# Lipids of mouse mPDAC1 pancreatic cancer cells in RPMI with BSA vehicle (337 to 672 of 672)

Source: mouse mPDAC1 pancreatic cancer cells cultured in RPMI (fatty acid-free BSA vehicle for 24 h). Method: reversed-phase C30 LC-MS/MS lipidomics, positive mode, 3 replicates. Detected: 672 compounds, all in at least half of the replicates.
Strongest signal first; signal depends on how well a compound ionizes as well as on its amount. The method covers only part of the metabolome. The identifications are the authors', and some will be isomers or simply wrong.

| metabolite | found in |
| --- | --- |
| SM 41:3;O2 | 3/3 |
| TG 18:1_20:0_20:2 | 3/3 |
| TG O-4:0_16:0_18:4 | 3/3 |
| PC 15:1_20:4 | 3/3 |
| PE O-34:1 | 3/3 |
| Cer 16:1;O2/24:1 | 3/3 |
| SM 18:1;O2/24:3 | 3/3 |
| DG O-17:1_22:1 | 2/3 |
| TG 16:1_16:1_18:3 | 3/3 |
| PE P-18:0_23:1 | 3/3 |
| PC 29:0 | 3/3 |
| HexCer 18:2;O2/24:1 | 3/3 |
| PC 40:9 | 3/3 |
| TG O-38:3_16:0 | 3/3 |
| TG O-16:0_18:1_22:1 | 3/3 |
| PE 35:2 | 3/3 |
| TG 14:1_18:1_22:6 | 3/3 |
| PC 36:6 | 3/3 |
| PE P-16:0/20:5 | 3/3 |
| LPC 17:0 | 3/3 |
| TG O-20:0_16:2_18:1 | 3/3 |
| PE 19:1_20:4 | 3/3 |
| TG 16:1_20:0_20:0 | 3/3 |
| PC 38:3 | 3/3 |
| PC 20:5_17:1 | 3/3 |
| PC O-37:8 | 3/3 |
| PI 18:0_20:4 | 3/3 |
| PC 42:1 | 3/3 |
| DG O-18:1_22:6 | 3/3 |
| PA O-4:0_15:0 | 3/3 |
| TG O-4:0_14:0_20:3 | 3/3 |
| HexCer 18:2;O2/24:0 | 3/3 |
| TG O-16:0_18:0_20:4 | 3/3 |
| CE 18:3 | 3/3 |
| Cer 18:0;O2/24:1 | 3/3 |
| PE 38:4 | 3/3 |
| PC O-42:5 | 3/3 |
| PC 44:8 | 3/3 |
| TG 18:0_18:0_20:4 | 3/3 |
| PE P-18:1_16:1 | 3/3 |
| PC O-31:1 | 3/3 |
| TG P-6:0_16:3_18:0 | 3/3 |
| PC O-33:0 | 3/3 |
| LPC 18:0 | 3/3 |
| TG O-18:1_16:0_16:3 | 3/3 |
| PE P-20:3_20:4 | 3/3 |
| PE-Cer 16:1;O2/19:0 | 3/3 |
| PC 41:5 | 3/3 |
| TG 16:0_17:0_20:4 | 3/3 |
| DG 16:0_22:6 | 3/3 |
| PE 38:7 | 3/3 |
| DG 18:1_18:2 | 3/3 |
| Cer 18:0;O2/16:0 | 3/3 |
| TG 13:1_16:0_24:2 | 3/3 |
| LPE 19:1 | 3/3 |
| TG 16:2_22:3_22:5 | 3/3 |
| PE P-20:3_22:6 | 3/3 |
| PE P-16:0_16:1 | 2/3 |
| PC 39:7 | 3/3 |
| PE 38:2 | 3/3 |
| TG 18:1_18:4_20:4 | 3/3 |
| TG 15:0_19:1_21:1 | 3/3 |
| PE 23:4 | 3/3 |
| TG 18:2_20:3_20:4 | 3/3 |
| PC 42:5 | 3/3 |
| PC 42:6 | 3/3 |
| TG 17:0_18:1_20:3 | 3/3 |
| PC O-38:3 | 3/3 |
| PE O-36:5 | 3/3 |
| PC 39:2 | 3/3 |
| SM 40:2;O2 | 3/3 |
| PC 41:7 | 3/3 |
| TG 17:1_18:1_20:1 | 3/3 |
| TG O-18:0_14:0_14:0 | 3/3 |
| SM 19:2;O2 | 3/3 |
| PC P-18:4_18:1 | 3/3 |
| SM 38:1;O2 | 3/3 |
| DG O-18:0_22:5 | 3/3 |
| TG O-18:0_18:0_22:5 | 3/3 |
| PE P-16:0_18:2 | 3/3 |
| PE 33:1 | 2/3 |
| PE 34:0 | 3/3 |
| TG 17:0_18:1_18:1 | 3/3 |
| TG 16:0_16:1_21:0 | 3/3 |
| PE 39:6 | 3/3 |
| SM 39:1;O2 | 3/3 |
| TG 12:1_22:5_23:0 | 3/3 |
| LPC 20:5 | 3/3 |
| TG 18:4_19:0_19:0 | 3/3 |
| PC O-37:7 | 3/3 |
| PS 36:1 | 3/3 |
| PE 40:3 | 3/3 |
| TG 16:1_16:1_17:1 | 2/3 |
| HexCer 18:1;O2/22:1 | 3/3 |
| TG 18:1_18:2_22:1 | 3/3 |
| PC O-39:9 | 3/3 |
| PE P-18:0_20:3 | 3/3 |
| DG 18:1_22:6 | 3/3 |
| TG 12:0_16:0_21:1 | 2/3 |
| Cer 18:1;O2/15:0 | 3/3 |
| TG 17:0_32:1 | 3/3 |
| PE O-18:1_20:3 | 3/3 |
| TG 18:1_20:3_22:5 | 3/3 |
| PC O-36:6 | 3/3 |
| PC 40:8 | 3/3 |
| PC 14:0_15:1 | 3/3 |
| PC 28:1 | 3/3 |
| PC 17:0_18:1 | 3/3 |
| HexCer 18:2;O2/22:0 | 3/3 |
| CAR 16:0 | 2/3 |
| PC P-20:0 | 3/3 |
| Cer 18:2;O2/23:0 | 3/3 |
| PC 30:3 | 3/3 |
| DG 18:0_18:1 | 3/3 |
| TG 13:0_16:0_22:3 | 2/3 |
| TG 18:1_18:1_20:5 | 3/3 |
| TG 16:0_20:3_22:1 | 3/3 |
| PA O-22:3_18:1 | 3/3 |
| PC O-42:4 | 3/3 |
| TG O-12:1_6:0_22:4 | 3/3 |
| PE O-18:2_20:1 | 3/3 |
| PC 15:1_22:6 | 3/3 |
| SPB 20:0;O2 | 3/3 |
| SM 42:1;O2 | 3/3 |
| DG O-18:0_22:6 | 3/3 |
| PE P-16:0/20:3 | 3/3 |
| PC 42:4 | 3/3 |
| SM 18:2;O2/18:0 | 3/3 |
| TG 15:0_18:1_20:4 | 3/3 |
| PC 40:0 | 3/3 |
| PC O-42:6 | 3/3 |
| TG 18:0_20:4_20:5 | 3/3 |
| PE O-38:6 | 2/3 |
| LPE 20:5 | 3/3 |
| TG 16:1_22:5_24:6 | 3/3 |
| TG 17:1_18:1_22:3 | 3/3 |
| PC 32:4 | 3/3 |
| PC 31:2 | 3/3 |
| DG 16:0_20:3 | 3/3 |
| PC 38:0 | 3/3 |
| TG 18:0_22:4_22:5 | 3/3 |
| SM 40:0;O2 | 3/3 |
| DG 18:0_20:5 | 3/3 |
| TG P-9:0_9:0_20:3 | 3/3 |
| Cer 18:1;O2/18:0 | 3/3 |
| TG 18:2_20:2_20:3 | 3/3 |
| CE 24:4 | 3/3 |
| PC 29:2 | 3/3 |
| TG 18:1_19:0_20:3 | 3/3 |
| PE 32:2 | 3/3 |
| TG 14:0_16:1_22:6 | 3/3 |
| PE 39:5 | 3/3 |
| CE 17:1 | 3/3 |
| PE 19:0_20:4 | 3/3 |
| LPC 29:1 | 3/3 |
| TG 18:2_22:6_24:1 | 3/3 |
| PC 35:0 | 3/3 |
| PE 38:6 | 3/3 |
| Cholesterol | 3/3 |
| PE 20:5_16:0 | 3/3 |
| PC O-13:0/22:1 | 3/3 |
| PE 37:2 | 3/3 |
| SM 18:2;O2/24:2 | 3/3 |
| PE 39:3 | 3/3 |
| LPE 20:3 | 3/3 |
| TG 12:0_16:3_20:0 | 3/3 |
| PC O-36:7 | 3/3 |
| TG 18:1_22:4_22:5 | 3/3 |
| PE P-18:2/20:4 | 3/3 |
| TG 16:1_18:1_26:1 | 3/3 |
| Cer 18:1;O2/24:0 | 3/3 |
| Cer 18:1;O2/16:0 | 3/3 |
| TG 12:0_22:4_24:0 | 3/3 |
| DG 18:0_20:3 | 3/3 |
| PE P-18:1/20:4 | 2/3 |
| HexCer 18:2;O2/16:0 | 3/3 |
| PC 18:1_17:2 | 3/3 |
| DG 18:0_18:2 | 3/3 |
| HexCer 38:1;O2 | 3/3 |
| SM 36:3;O2 | 3/3 |
| PC 34:5 | 3/3 |
| PE 42:1 | 3/3 |
| PC P-13:1_22:6 | 3/3 |
| PE P-18:3/20:4 | 3/3 |
| LPC 16:0 | 3/3 |
| PE P-14:0_20:4 | 3/3 |
| PC 19:2 | 3/3 |
| TG 18:0_22:4_22:6 | 3/3 |
| TG 18:1_20:1_22:4 | 3/3 |
| LPE 18:0 | 3/3 |
| SM 18:1;O2/23:0 | 3/3 |
| LPC 30:1 | 3/3 |
| SM 34:4;O2 | 3/3 |
| TG 18:1_20:0_22:4 | 3/3 |
| SM 42:4;O2 | 3/3 |
| PE P-18:1_22:3 | 2/3 |
| PC P-39:10 | 3/3 |
| PE 40:8 | 3/3 |
| TG 22:5_40:2 | 3/3 |
| PC O-40:3 | 3/3 |
| DG 18:0_20:4 | 3/3 |
| SM 43:4;O2 | 3/3 |
| TG 16:0_20:1_22:5 | 3/3 |
| SM 40:3;O2 | 3/3 |
| DG 20:1_20:4 | 3/3 |
| DG 17:0_20:4 | 3/3 |
| TG 18:1_19:0_20:4 | 3/3 |
| PC 31:3 | 3/3 |
| Cer 19:1;O2/24:1 | 3/3 |
| LPC 20:1 | 3/3 |
| CE 18:0 | 3/3 |
| PE P-17:1/20:4 | 3/3 |
| PC O-39:5 | 3/3 |
| PE 42:6 | 3/3 |
| PC O-39:8 | 3/3 |
| PC 37:8 | 3/3 |
| TG 18:1_20:0_22:6 | 3/3 |
| HexCer 42:3;O2 | 3/3 |
| PE 42:7 | 3/3 |
| PC 32:3 | 3/3 |
| PE 20:0_20:4 | 3/3 |
| PE 18:2_20:4 | 3/3 |
| HexCer 18:1;O2/14:0 | 3/3 |
| TG 16:0_18:0_19:1 | 2/3 |
| PC O-34:5 | 3/3 |
| SM 38:2;O2 | 3/3 |
| PC P-18:4/16:0 | 3/3 |
| SM 18:1;O2/17:0 | 3/3 |
| TG 18:0_18:0_24:2 | 3/3 |
| TG 18:1_22:3_22:4 | 3/3 |
| HexCer 18:1;O2/21:0 | 3/3 |
| SM 38:0;O2 | 3/3 |
| PE 38:1 | 2/3 |
| SM 41:4;O3 | 3/3 |
| Hex2Cer 18:1;O2/16:0 | 3/3 |
| PE P-16:0_16:0 | 2/3 |
| PE 40:4 | 3/3 |
| TG 22:6_37:3 | 3/3 |
| TG 18:0_18:1_19:0 | 2/3 |
| CE 24:6 | 3/3 |
| SM 43:2;O2 | 3/3 |
| PC O-18:4/22:1 | 3/3 |
| TG 18:1_20:4_24:1 | 3/3 |
| PE 37:1 | 2/3 |
| PE 38:8 | 3/3 |
| TG 22:6_34:4 | 3/3 |
| CAR 14:0 | 3/3 |
| PC O-37:6 | 3/3 |
| PE 39:7 | 3/3 |
| SM 52:2;O3 | 3/3 |
| SM 35:1;O2 | 3/3 |
| PC 35:6 | 3/3 |
| Cer 18:1;O2/17:0 | 3/3 |
| SM 36:0;O2 | 3/3 |
| TG 52:7 | 3/3 |
| PE P-17:1_18:1 | 2/3 |
| TG 12:0_18:3_20:0 | 3/3 |
| PE 42:5 | 3/3 |
| PC 42:3 | 3/3 |
| PE P-20:1_22:5 | 3/3 |
| PC 36:5 | 3/3 |
| PC O-14:1_22:6 | 3/3 |
| HexCer 20:0;O2/20:4 | 3/3 |
| CAR 13:0 | 3/3 |
| CE 24:3 | 2/3 |
| PC 37:1 | 3/3 |
| DG O-12:0_22:0 | 2/3 |
| HexCer 19:1;O2/24:1 | 3/3 |
| PE P-16:1/22:6 | 3/3 |
| PE P-20:0_20:4 | 2/3 |
| MG O-24:6 | 3/3 |
| SM 52:3;O3 | 3/3 |
| PC 44:2 | 3/3 |
| PE P-17:0_18:1 | 3/3 |
| TG O-16:0_16:0_18:3 | 3/3 |
| SM 42:0;O2 | 2/3 |
| PC 17:0_22:6 | 3/3 |
| DG 17:0 | 2/3 |
| TG 15:0_20:1_22:1 | 3/3 |
| PC O-35:7 | 2/3 |
| TG 20:0_20:1_20:3 | 3/3 |
| TG 20:6_22:0_22:4 | 2/3 |
| PE P-16:1/22:5 | 3/3 |
| TG 18:0_20:0_20:4 | 3/3 |
| PE P-15:0_20:4 | 2/3 |
| PC O-18:4/18:2 | 3/3 |
| HexCer 18:1;O2/18:4 | 3/3 |
| PE P-18:0/16:0 | 3/3 |
| CE 26:5 | 2/3 |
| SM 37:1;O2 | 3/3 |
| HexCer 20:1;O2/24:1 | 3/3 |
| SM 18:1;O2/22:0 | 3/3 |
| TG 16:2_22:5_26:4 | 3/3 |
| SM 44:2;O2 | 3/3 |
| TG 18:1_20:4_21:1 | 3/3 |
| PE P-14:0/22:6 | 2/3 |
| HexCer 44:1;O2 | 3/3 |
| SM 43:4;O3 | 3/3 |
| PC 44:1 | 2/3 |
| SM 39:1;O3 | 2/3 |
| SM 43:1;O2 | 2/3 |
| PE O-34:4 | 3/3 |
| SM 35:2;O2 | 2/3 |
| HexCer 42:1;O2 | 3/3 |
| PC 36:7 | 3/3 |
| PC O-32:3 | 3/3 |
| TG 20:3_22:4_22:5 | 3/3 |
| Cer 18:1;O2/20:0 | 3/3 |
| MG 15:1 | 2/3 |
| TG 22:4_37:1 | 3/3 |
| SM 32:0;O2 | 3/3 |
| TG 18:1_22:5_24:1 | 2/3 |
| PE 18:3_20:4 | 2/3 |
| TG 16:1_20:0_24:0 | 2/3 |
| PC O-12:1_22:6 | 2/3 |
| TG 18:1_18:1_26:3 | 3/3 |
| TG 22:6_42:4 | 2/3 |
| PE O-40:8 | 2/3 |
| TG 16:0_18:1_25:1 | 2/3 |
| TG 16:0_22:6_24:1 | 2/3 |
| PC 44:6 | 3/3 |
| PC 44:5 | 2/3 |
| HexCer 42:4;O2 | 2/3 |
| PC 33:5 | 2/3 |
| TG 22:6_40:1 | 2/3 |
| TG 16:0_18:3_20:0 | 2/3 |
| PE 18:3_18:2 | 3/3 |
| PC 35:3 | 3/3 |
| SM 44:1;O2 | 2/3 |
| TG 17:1_18:1_24:1 | 2/3 |
| TG 18:2_22:6_22:6 | 2/3 |
| BMP 22:5_22:6 | 2/3 |
| TG 22:6_40:0 | 2/3 |
| Hex2Cer 18:1;O2/24:0 | 2/3 |
| PC 37:9 | 2/3 |
| PE 40:9 | 2/3 |